== ssb – Single-stranded DNA-binding protein, Staphylococcus aureus ==

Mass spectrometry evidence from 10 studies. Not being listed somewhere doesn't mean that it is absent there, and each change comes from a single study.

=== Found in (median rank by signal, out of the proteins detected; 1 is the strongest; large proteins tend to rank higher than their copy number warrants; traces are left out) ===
• cultured cells | rank 420 of 1300 (10 studies, middle half 260 to 470)

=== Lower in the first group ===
• pooled human serum (2 h) vs RPMI 1640 medium (2 h), in Staphylococcus aureus strain BPH2819 cultured cells: 1.8x (n=6)
• 500 µM 2,2-dipyridyl (6 h) vs untreated, in Staphylococcus aureus USA300 LAC wild-type cells grown in TSB: 1.6x (n=3)
• growth in milk vs growth on bovine serum, in Staphylococcus aureus JE2 (MRSA) cultures grown on agar: 1.5x (n=5)